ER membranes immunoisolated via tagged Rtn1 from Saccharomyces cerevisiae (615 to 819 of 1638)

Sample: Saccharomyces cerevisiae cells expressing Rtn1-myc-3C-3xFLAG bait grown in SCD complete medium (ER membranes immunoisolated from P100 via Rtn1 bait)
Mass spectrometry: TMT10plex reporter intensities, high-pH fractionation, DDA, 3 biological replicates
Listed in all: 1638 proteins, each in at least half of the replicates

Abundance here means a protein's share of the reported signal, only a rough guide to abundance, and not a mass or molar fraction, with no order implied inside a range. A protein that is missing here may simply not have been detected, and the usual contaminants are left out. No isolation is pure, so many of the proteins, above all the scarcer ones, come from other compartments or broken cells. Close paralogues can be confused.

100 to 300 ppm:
{"Symbol": "AAC3", "Protein name": "ADP,ATP carrier protein 3", "Annotated in": "mitochondrion"}
{"Symbol": "AGP1", "Protein name": "General amino acid permease AGP1", "Annotated in": "cell membrane"}
{"Symbol": "AIM14", "Protein name": "Probable metalloreductase AIM14", "Annotated in": "membrane"}
{"Symbol": "ALG7", "Protein name": "UDP-N-acetylglucosamine--dolichyl-phosphate N-acetylglucosaminephosphotransferase", "Annotated in": "endoplasmic reticulum"}
{"Symbol": "ALR1", "Protein name": "Magnesium transporter ALR1", "Annotated in": "cell membrane"}
{"Symbol": "ANP1", "Protein name": "Mannan polymerase II complex ANP1 subunit", "Annotated in": "endoplasmic reticulum and Golgi"}
{"Symbol": "APL3", "Protein name": "AP-2 complex subunit alpha", "Annotated in": "cell membrane and membrane"}
{"Symbol": "APL5", "Protein name": "AP-3 complex subunit delta", "Annotated in": "Golgi and cytoplasmic vesicle"}
{"Symbol": "ATF2", "Protein name": "Alcohol O-acetyltransferase 2", "Annotated in": "lipid droplet and endoplasmic reticulum"}
{"Symbol": "ATG15", "Protein name": "Putative lipase ATG15", "Annotated in": "endosome and multivesicular body membrane"}
{"Symbol": "ATG42", "Protein name": "Vacuolar serine-type carboxypeptidase ATG42", "Annotated in": "vacuole"}
{"Symbol": "ATM1", "Protein name": "Iron-sulfur clusters transporter ATM1, mitochondrial", "Annotated in": "mitochondrion"}
{"Symbol": "ATO3", "Protein name": "Ammonia transport outward protein 3", "Annotated in": "cell membrane"}
{"Symbol": "ATP4", "Protein name": "ATP synthase subunit 4, mitochondrial", "Annotated in": "mitochondrion"}
{"Symbol": "ATP7", "Protein name": "ATP synthase subunit d, mitochondrial", "Annotated in": "mitochondrion"}
{"Symbol": "BAP3", "Protein name": "Valine amino-acid permease", "Annotated in": "membrane"}
{"Symbol": "BEM1", "Protein name": "Bud emergence protein 1", "Annotated in": "cytoplasm and cytoskeleton"}
{"Symbol": "BFR2", "Protein name": "Protein BFR2", "Annotated in": "nucleus and nucleolus"}
{"Symbol": "BMT5", "Protein name": "25S rRNA (uridine(2634)-N(3))-methyltransferase", "Annotated in": "nucleus and nucleolus"}
{"Symbol": "BRR6", "Protein name": "Nucleus export protein BRR6", "Annotated in": "nucleus"}
{"Symbol": "BST1", "Protein name": "GPI inositol-deacylase", "Annotated in": "endoplasmic reticulum"}
{"Symbol": "BUD22", "Protein name": "Bud site selection protein 22", "Annotated in": "nucleus"}
{"Symbol": "BUD6", "Protein name": "Bud site selection protein 6", "Annotated in": ""}
{"Symbol": "CAB5", "Protein name": "Dephospho-CoA kinase CAB5", "Annotated in": "endoplasmic reticulum and mitochondrion"}
{"Symbol": "CBK1", "Protein name": "Serine/threonine-protein kinase CBK1", "Annotated in": ""}
{"Symbol": "CDC24", "Protein name": "Cell division control protein 24", "Annotated in": ""}
{"Symbol": "CDC28", "Protein name": "Cyclin-dependent kinase 1", "Annotated in": ""}
{"Symbol": "CDC42", "Protein name": "Cell division control protein 42", "Annotated in": "cell membrane"}
{"Symbol": "COQ11", "Protein name": "MIOREX complex component 2", "Annotated in": "mitochondrion"}
{"Symbol": "COQ4", "Protein name": "Ubiquinone biosynthesis protein COQ4, mitochondrial", "Annotated in": "mitochondrion"}
{"Symbol": "COQ8", "Protein name": "Atypical kinase COQ8, mitochondrial", "Annotated in": "mitochondrion"}
{"Symbol": "COR1", "Protein name": "Cytochrome b-c1 complex subunit 1, mitochondrial", "Annotated in": "mitochondrion"}
{"Symbol": "COX9", "Protein name": "Cytochrome c oxidase subunit 9, mitochondrial", "Annotated in": "mitochondrion"}
{"Symbol": "CPR4", "Protein name": "Peptidyl-prolyl cis-trans isomerase CPR4", "Annotated in": "membrane"}
{"Symbol": "DBP6", "Protein name": "ATP-dependent RNA helicase DBP6", "Annotated in": "nucleus and nucleolus"}
{"Symbol": "DBP7", "Protein name": "ATP-dependent RNA helicase DBP7", "Annotated in": "nucleus and nucleolus"}
{"Symbol": "DGR2", "Protein name": "2-deoxy-glucose resistant protein 2", "Annotated in": ""}
{"Symbol": "DPP1", "Protein name": "Diacylglycerol pyrophosphate phosphatase 1", "Annotated in": "vacuole"}
{"Symbol": "ECM21", "Protein name": "Protein ECM21", "Annotated in": "cytoplasm"}
{"Symbol": "ENB1", "Protein name": "Siderophore iron transporter ENB1", "Annotated in": "endosome membrane"}
{"Symbol": "END3", "Protein name": "Actin cytoskeleton-regulatory complex protein END3", "Annotated in": "cell membrane and endosome membrane"}
{"Symbol": "EOS1", "Protein name": "N-glycosylation protein EOS1", "Annotated in": "endoplasmic reticulum"}
{"Symbol": "ERD2", "Protein name": "ER lumen protein-retaining receptor", "Annotated in": "endoplasmic reticulum"}
{"Symbol": "ERG24", "Protein name": "Delta(14)-sterol reductase ERG24", "Annotated in": "membrane"}
{"Symbol": "ERG7", "Protein name": "Lanosterol synthase ERG7", "Annotated in": "lipid droplet and endoplasmic reticulum"}
{"Symbol": "EXG2", "Protein name": "Glucan 1,3-beta-glucosidase 2", "Annotated in": "cell membrane"}
{"Symbol": "EXO84", "Protein name": "Exocyst complex component EXO84", "Annotated in": "cytoplasmic vesicle and secretory vesicle"}
{"Symbol": "FAT1", "Protein name": "Very long-chain fatty acid transport protein", "Annotated in": "lipid droplet and cell membrane"}
{"Symbol": "FET5", "Protein name": "Iron transport multicopper oxidase FET5", "Annotated in": "cell membrane"}
{"Symbol": "FIS1", "Protein name": "Mitochondrial fission 1 protein", "Annotated in": "mitochondrion"}
{"Symbol": "FLC1", "Protein name": "Flavin carrier protein 1", "Annotated in": "endoplasmic reticulum"}
{"Symbol": "FLC3", "Protein name": "Putative flavin carrier protein 3", "Annotated in": "endoplasmic reticulum"}
{"Symbol": "FMP25", "Protein name": "Protein FMP25, mitochondrial", "Annotated in": "mitochondrion"}
{"Symbol": "FMP42", "Protein name": "Protein FMP42", "Annotated in": "vacuole"}
{"Symbol": "FPK1", "Protein name": "Flippase kinase 1", "Annotated in": "cytoplasm and cell membrane"}
{"Symbol": "FTR1", "Protein name": "Plasma membrane iron permease", "Annotated in": "membrane"}
{"Symbol": "GAA1", "Protein name": "GPI transamidase component GAA1", "Annotated in": "endoplasmic reticulum"}
{"Symbol": "GAP1", "Protein name": "General amino-acid permease GAP1", "Annotated in": "cell membrane and endoplasmic reticulum"}
{"Symbol": "GCD7", "Protein name": "Translation initiation factor eIF2B subunit beta", "Annotated in": "cytoplasm and cytosol"}
{"Symbol": "GDT1", "Protein name": "Divalent cation/proton antiporter GDT1", "Annotated in": "Golgi"}
{"Symbol": "GEF1", "Protein name": "Anion/proton exchange transporter GEF1", "Annotated in": "Golgi and endosome membrane"}
{"Symbol": "GOS1", "Protein name": "Golgi SNAP receptor complex member 1", "Annotated in": "Golgi"}
{"Symbol": "GPC1", "Protein name": "Glycerophosphocholine acyltransferase 1", "Annotated in": "membrane"}
{"Symbol": "GPI8", "Protein name": "GPI-anchor transamidase", "Annotated in": "endoplasmic reticulum"}
{"Symbol": "GSC2", "Protein name": "1,3-beta-glucan synthase component GSC2", "Annotated in": "membrane"}
{"Symbol": "GTS1", "Protein name": "Protein GTS1", "Annotated in": "nucleus"}
{"Symbol": "GWT1", "Protein name": "GPI-anchored wall transfer protein 1", "Annotated in": "endoplasmic reticulum"}
{"Symbol": "GYL1", "Protein name": "Probable GTPase-activating protein GYL1", "Annotated in": "cytoplasm and bud"}
{"Symbol": "HBT1", "Protein name": "Protein HBT1", "Annotated in": "cytoplasm"}
{"Symbol": "HEM14", "Protein name": "Protoporphyrinogen oxidase", "Annotated in": "mitochondrion"}
{"Symbol": "HMO1", "Protein name": "High mobility group protein 1", "Annotated in": "nucleus and nucleolus"}
{"Symbol": "HMX1", "Protein name": "Heme-binding protein HMX1", "Annotated in": "endoplasmic reticulum"}
{"Symbol": "HOC1", "Protein name": "Putative glycosyltransferase HOC1", "Annotated in": "Golgi"}
{"Symbol": "HRK1", "Protein name": "Serine/threonine-protein kinase HRK1", "Annotated in": "cytoplasm"}
{"Symbol": "HRR25", "Protein name": "Casein kinase I homolog HRR25", "Annotated in": "cytoplasm and nucleus"}
{"Symbol": "HSL1", "Protein name": "Probable serine/threonine-protein kinase HSL1", "Annotated in": "bud neck"}
{"Symbol": "ICE2", "Protein name": "Protein ICE2", "Annotated in": "endoplasmic reticulum"}
{"Symbol": "IML1", "Protein name": "Vacuolar membrane-associated protein IML1", "Annotated in": "vacuole"}
{"Symbol": "ITR1", "Protein name": "Myo-inositol transporter 1", "Annotated in": "cell membrane"}
{"Symbol": "IZH2", "Protein name": "ADIPOR-like receptor IZH2", "Annotated in": "membrane"}
{"Symbol": "JJJ1", "Protein name": "J protein JJJ1", "Annotated in": "nucleus"}
{"Symbol": "KEL3", "Protein name": "Kelch repeat-containing protein 3", "Annotated in": ""}
{"Symbol": "KHA1", "Protein name": "K(+)/H(+) antiporter 1", "Annotated in": "membrane"}
{"Symbol": "KIN1", "Protein name": "Serine/threonine protein kinase KIN1", "Annotated in": "cytoplasm and cell membrane"}
{"Symbol": "KIN4", "Protein name": "Serine/threonine-protein kinase KIN4", "Annotated in": ""}
{"Symbol": "KRI1", "Protein name": "Protein KRI1", "Annotated in": "nucleus and nucleolus"}
{"Symbol": "KTR3", "Protein name": "Probable mannosyltransferase KTR3", "Annotated in": "membrane"}
{"Symbol": "KTR7", "Protein name": "Probable mannosyltransferase KTR7", "Annotated in": "membrane"}
{"Symbol": "LAG1", "Protein name": "Ceramide synthase LAG1", "Annotated in": "endoplasmic reticulum"}
{"Symbol": "LCB4", "Protein name": "Sphingoid long chain base kinase 4", "Annotated in": "cell membrane and endoplasmic reticulum"}
{"Symbol": "LSB3", "Protein name": "LAS seventeen-binding protein 3", "Annotated in": "cytoplasm"}
{"Symbol": "MAK11", "Protein name": "Protein MAK11", "Annotated in": "nucleus and nucleolus"}
{"Symbol": "MAK5", "Protein name": "ATP-dependent RNA helicase MAK5", "Annotated in": "nucleus and nucleolus"}
{"Symbol": "MCX1", "Protein name": "ATP-dependent clpX-like chaperone, mitochondrial", "Annotated in": "mitochondrion"}
{"Symbol": "MDL1", "Protein name": "ATP-dependent permease MDL1, mitochondrial", "Annotated in": "mitochondrion"}
{"Symbol": "MET14", "Protein name": "Adenylyl-sulfate kinase", "Annotated in": ""}
{"Symbol": "MHP1", "Protein name": "MAP-homologous protein 1", "Annotated in": "cytoplasm and cytoskeleton"}
{"Symbol": "MIC26", "Protein name": "MICOS subunit MIC26", "Annotated in": "mitochondrion"}
{"Symbol": "MIC60", "Protein name": "MICOS complex subunit MIC60", "Annotated in": "mitochondrion"}
{"Symbol": "MNT3", "Protein name": "Alpha-1,3-mannosyltransferase MNT3", "Annotated in": "Golgi"}
{"Symbol": "MPP10", "Protein name": "U3 small nucleolar RNA-associated protein MPP10", "Annotated in": "nucleus and nucleolus"}
{"Symbol": "MPS3", "Protein name": "Spindle pole body assembly component MPS3", "Annotated in": "nucleus and cytoplasm"}
{"Symbol": "NAT2", "Protein name": "Putative N-terminal acetyltransferase 2", "Annotated in": "cytoplasm"}
{"Symbol": "NBA1", "Protein name": "Protein NBA1", "Annotated in": "bud neck and cytoplasm"}
{"Symbol": "NEM1", "Protein name": "Nuclear envelope morphology protein 1", "Annotated in": "endoplasmic reticulum and nucleus"}
{"Symbol": "NOP15", "Protein name": "Ribosome biogenesis protein 15", "Annotated in": "cytoplasm and nucleus"}
{"Symbol": "NPL4", "Protein name": "Nuclear protein localization protein 4", "Annotated in": "cytoplasm and perinuclear region"}
{"Symbol": "NPR1", "Protein name": "Nitrogen permease reactivator protein", "Annotated in": "cytoplasm"}
{"Symbol": "NSA2", "Protein name": "Ribosome biogenesis protein NSA2", "Annotated in": "nucleus and nucleolus"}
{"Symbol": "NUC1", "Protein name": "Mitochondrial nuclease", "Annotated in": "mitochondrion"}
{"Symbol": "NUP133", "Protein name": "Nucleoporin NUP133", "Annotated in": "nucleus and nuclear pore complex"}
{"Symbol": "NUP145", "Protein name": "Nucleoporin NUP145", "Annotated in": "nucleus and nuclear pore complex"}
{"Symbol": "NUP192", "Protein name": "Nucleoporin NUP192", "Annotated in": "nucleus and nuclear pore complex"}
{"Symbol": "OCH1", "Protein name": "Initiation-specific alpha-1,6-mannosyltransferase", "Annotated in": "endoplasmic reticulum and Golgi"}
{"Symbol": "OM14", "Protein name": "Mitochondrial outer membrane protein OM14", "Annotated in": "mitochondrion"}
{"Symbol": "OMS1", "Protein name": "Methyltransferase OMS1, mitochondrial", "Annotated in": "mitochondrion"}
{"Symbol": "OSH7", "Protein name": "Oxysterol-binding protein homolog 7", "Annotated in": "cytoplasm and cell membrane"}
{"Symbol": "OST6", "Protein name": "Dolichyl-diphosphooligosaccharide--protein glycosyltransferase subunit OST6", "Annotated in": "endoplasmic reticulum"}
{"Symbol": "OXA1", "Protein name": "Mitochondrial inner membrane protein OXA1", "Annotated in": "mitochondrion"}
{"Symbol": "PAL1", "Protein name": "Protein PAL1", "Annotated in": "cell membrane"}
{"Symbol": "PAM17", "Protein name": "Presequence translocated-associated motor subunit PAM17, mitochondrial", "Annotated in": "mitochondrion"}
{"Symbol": "PAM18", "Protein name": "Mitochondrial import inner membrane translocase subunit TIM14", "Annotated in": "mitochondrion"}
{"Symbol": "PER1", "Protein name": "Protein PER1", "Annotated in": "endoplasmic reticulum"}
{"Symbol": "PEX11", "Protein name": "Peroxisomal membrane protein PMP27", "Annotated in": "peroxisome"}
{"Symbol": "PEX14", "Protein name": "Peroxisomal membrane protein PEX14", "Annotated in": "peroxisome"}
{"Symbol": "PHO86", "Protein name": "Inorganic phosphate transporter PHO86", "Annotated in": "membrane"}
{"Symbol": "PHO87", "Protein name": "Inorganic phosphate transporter PHO87", "Annotated in": "membrane"}
{"Symbol": "PHO90", "Protein name": "Low-affinity phosphate transporter PHO90", "Annotated in": "membrane"}
{"Symbol": "PHO91", "Protein name": "Low-affinity phosphate transporter PHO91", "Annotated in": "vacuole"}
{"Symbol": "PKC1", "Protein name": "Protein kinase C-like 1", "Annotated in": ""}
{"Symbol": "POL1", "Protein name": "DNA polymerase alpha catalytic subunit A", "Annotated in": "nucleus"}
{"Symbol": "PRC1", "Protein name": "Carboxypeptidase Y", "Annotated in": "vacuole"}
{"Symbol": "PTR2", "Protein name": "Peptide transporter PTR2", "Annotated in": "membrane"}
{"Symbol": "PUF3", "Protein name": "mRNA-binding protein PUF3", "Annotated in": "mitochondrion and cytoplasm"}
{"Symbol": "RCF2", "Protein name": "Respiratory supercomplex factor 2, mitochondrial", "Annotated in": "mitochondrion"}
{"Symbol": "RDL1", "Protein name": "Thiosulfate:glutathione sulfurtransferase", "Annotated in": "mitochondrion"}
{"Symbol": "RFT1", "Protein name": "Man(5)GlcNAc(2)-PP-dolichol translocation protein RFT1", "Annotated in": "endoplasmic reticulum"}
{"Symbol": "RHO1", "Protein name": "GTP-binding protein RHO1", "Annotated in": "cell membrane and endosome membrane"}
{"Symbol": "RMD8", "Protein name": "Sporulation protein RMD8", "Annotated in": "membrane"}
{"Symbol": "RRP9", "Protein name": "Ribosomal RNA-processing protein 9", "Annotated in": "nucleus and nucleolus"}
{"Symbol": "RRT14", "Protein name": "Regulator of rDNA transcription protein 14", "Annotated in": "nucleus and nucleolus"}
{"Symbol": "RRT8", "Protein name": "Outer spore wall protein RRT8", "Annotated in": "prospore membrane and lipid droplet"}
{"Symbol": "RVS167", "Protein name": "Reduced viability upon starvation protein 167", "Annotated in": "cytoplasm and cytoskeleton"}
{"Symbol": "SAC7", "Protein name": "GTPase-activating protein SAC7", "Annotated in": "cytoplasm and cytoskeleton"}
{"Symbol": "SAR1", "Protein name": "Small COPII coat GTPase SAR1", "Annotated in": "cytoplasmic vesicle and copii-coated vesicle membrane"}
{"Symbol": "SCM4", "Protein name": "Protein SCM4", "Annotated in": "membrane"}
{"Symbol": "SDH1", "Protein name": "Succinate dehydrogenase [ubiquinone] flavoprotein subunit, mitochondrial", "Annotated in": "mitochondrion"}
{"Symbol": "SDS23", "Protein name": "Protein SDS23", "Annotated in": "cytoplasm and nucleus"}
{"Symbol": "SEA4", "Protein name": "SEH-associated protein 4", "Annotated in": "cytoplasm and vacuole"}
{"Symbol": "SEC15", "Protein name": "Exocyst complex component SEC15", "Annotated in": "cytoplasm and cell membrane"}
{"Symbol": "SEC2", "Protein name": "Rab guanine nucleotide exchange factor SEC2", "Annotated in": "bud neck and bud tip"}
{"Symbol": "SED5", "Protein name": "Integral membrane protein SED5", "Annotated in": "membrane and Golgi"}
{"Symbol": "SLN1", "Protein name": "Osmosensing histidine protein kinase SLN1", "Annotated in": "cell membrane"}
{"Symbol": "SLP1", "Protein name": "Uncharacterized protein SLP1", "Annotated in": "endoplasmic reticulum"}
{"Symbol": "SLY41", "Protein name": "Uncharacterized transporter SLY41", "Annotated in": "membrane"}
{"Symbol": "SMC4", "Protein name": "Structural maintenance of chromosomes protein 4", "Annotated in": "nucleus and cytoplasm"}
{"Symbol": "SMF3", "Protein name": "Iron transporter SMF3", "Annotated in": "vacuole and endoplasmic reticulum"}
{"Symbol": "SPC42", "Protein name": "Spindle pole body component SPC42", "Annotated in": "nucleus and cytoplasm"}
{"Symbol": "SPO14", "Protein name": "Phospholipase D1", "Annotated in": ""}
{"Symbol": "SSP120", "Protein name": "Protein SSP120", "Annotated in": ""}
{"Symbol": "STB6", "Protein name": "Protein STB6", "Annotated in": ""}
{"Symbol": "STE13", "Protein name": "Dipeptidyl aminopeptidase A", "Annotated in": "vacuole"}
{"Symbol": "SVL3", "Protein name": "Styryl dye vacuolar localization protein 3", "Annotated in": "cytoplasm and bud"}
{"Symbol": "TAT2", "Protein name": "Tryptophan permease", "Annotated in": "membrane"}
{"Symbol": "TIM54", "Protein name": "Mitochondrial import inner membrane translocase subunit TIM54", "Annotated in": "mitochondrion"}
{"Symbol": "TMA23", "Protein name": "Protein TMA23", "Annotated in": "nucleus and nucleolus"}
{"Symbol": "TNA1", "Protein name": "High-affinity nicotinic acid transporter", "Annotated in": "membrane"}
{"Symbol": "TOS1", "Protein name": "Probable circularly permuted 1,3-beta-glucanase TOS1", "Annotated in": "secreted and cell wall"}
{"Symbol": "TOS7", "Protein name": "Uncharacterized membrane protein TOS7", "Annotated in": "vacuole and cell membrane"}
{"Symbol": "TPN1", "Protein name": "Vitamin B6 transporter TPN1", "Annotated in": "membrane"}
{"Symbol": "UBX7", "Protein name": "UBX domain-containing protein 7", "Annotated in": "endoplasmic reticulum"}
{"Symbol": "UIP4", "Protein name": "ULP1-interacting protein 4", "Annotated in": "endoplasmic reticulum and mitochondrion"}
{"Symbol": "ULP1", "Protein name": "Ubiquitin-like-specific protease 1", "Annotated in": ""}
{"Symbol": "UTP11", "Protein name": "U3 small nucleolar RNA-associated protein 11", "Annotated in": "nucleus and nucleolus"}
{"Symbol": "UTP15", "Protein name": "U3 small nucleolar RNA-associated protein 15", "Annotated in": "nucleus and nucleolus"}
{"Symbol": "UTP21", "Protein name": "U3 small nucleolar RNA-associated protein 21", "Annotated in": "nucleus and nucleolus"}
{"Symbol": "UTP6", "Protein name": "U3 small nucleolar RNA-associated protein 6", "Annotated in": "nucleus and nucleolus"}
{"Symbol": "UTR2", "Protein name": "Congo red hypersensitive protein 2", "Annotated in": "secreted and cell wall"}
{"Symbol": "VMA16", "Protein name": "V-type proton ATPase subunit c''", "Annotated in": "vacuole"}
{"Symbol": "VMA22", "Protein name": "Vacuolar ATPase assembly protein VMA22", "Annotated in": ""}
{"Symbol": "VMA6", "Protein name": "V-type proton ATPase subunit d", "Annotated in": "vacuole"}
{"Symbol": "VMA8", "Protein name": "V-type proton ATPase subunit D", "Annotated in": "vacuole"}
{"Symbol": "VPS62", "Protein name": "Vacuolar protein sorting-associated protein 62", "Annotated in": "membrane"}
{"Symbol": "VPS70", "Protein name": "Vacuolar protein sorting-associated protein 70", "Annotated in": "membrane"}
{"Symbol": "VSB1", "Protein name": "Vacuolar basic amino acid transporter VSB1", "Annotated in": "vacuole"}
{"Symbol": "VTH1", "Protein name": "VPS10 homolog 1", "Annotated in": "Golgi and endosome membrane"}
{"Symbol": "VTI1", "Protein name": "t-SNARE VTI1", "Annotated in": "prevacuolar compartment membrane and Golgi"}
{"Symbol": "YAP1802", "Protein name": "Clathrin coat assembly protein AP180B", "Annotated in": "bud and bud neck"}
{"Symbol": "YBR056W", "Protein name": "Uncharacterized glycosyl hydrolase YBR056W", "Annotated in": "mitochondrion"}
{"Symbol": "YCK1", "Protein name": "Casein kinase I homolog 1", "Annotated in": "cell membrane and mitochondrion"}
{"Symbol": "YCR087C-A", "Protein name": "UPF0743 protein YCR087C-A", "Annotated in": "nucleus and nucleolus"}
{"Symbol": "YEH2", "Protein name": "Sterol esterase 2", "Annotated in": "cell membrane"}
{"Symbol": "YGL082W", "Protein name": "Uncharacterized protein YGL082W", "Annotated in": "cytoplasm and nucleus"}
{"Symbol": "YIF1", "Protein name": "Protein transport protein YIF1", "Annotated in": "endoplasmic reticulum and Golgi"}
{"Symbol": "YIP3", "Protein name": "Prenylated Rab acceptor 1", "Annotated in": "Golgi and peroxisome"}
{"Symbol": "YJR015W", "Protein name": "Uncharacterized endoplasmic reticulum membrane protein YJR015W", "Annotated in": "endoplasmic reticulum"}
{"Symbol": "YKL100C", "Protein name": "Probable intramembrane protease YKL100C", "Annotated in": "membrane and endoplasmic reticulum"}
{"Symbol": "YLR413W", "Protein name": "Cell membrane protein YLR413W", "Annotated in": "cell membrane"}
{"Symbol": "YML020W", "Protein name": "Uncharacterized protein YML020W", "Annotated in": ""}
{"Symbol": "YMR124W", "Protein name": "Uncharacterized protein YMR124W", "Annotated in": ""}
{"Symbol": "YND1", "Protein name": "Golgi apyrase", "Annotated in": "Golgi and membrane"}
{"Symbol": "YPR071W", "Protein name": "Uncharacterized membrane protein YPR071W", "Annotated in": "endoplasmic reticulum"}
{"Symbol": "YPT10", "Protein name": "GTP-binding protein YPT10", "Annotated in": "cell membrane and vesicle"}
{"Symbol": "YRO2", "Protein name": "Protein YRO2", "Annotated in": "membrane"}
{"Symbol": "ZRT2", "Protein name": "Zinc-regulated transporter 2", "Annotated in": "membrane"}